== Chlorocebus sabaeus TMEM199 – Transmembrane protein 199 ==

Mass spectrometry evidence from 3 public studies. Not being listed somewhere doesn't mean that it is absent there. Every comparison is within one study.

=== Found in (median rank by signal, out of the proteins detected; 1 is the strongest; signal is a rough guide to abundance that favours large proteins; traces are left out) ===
• Vero E6 cells	#2400 of 6100 (1 study)
• Vero E6 cells (Chlorocebus sabaeus with Severe acute respiratory syndrome coronavirus 2)	#2500 of 5200 (2 studies, 2200 to 2900)
• COS-7 cells	#5100 of 7900 (1 study)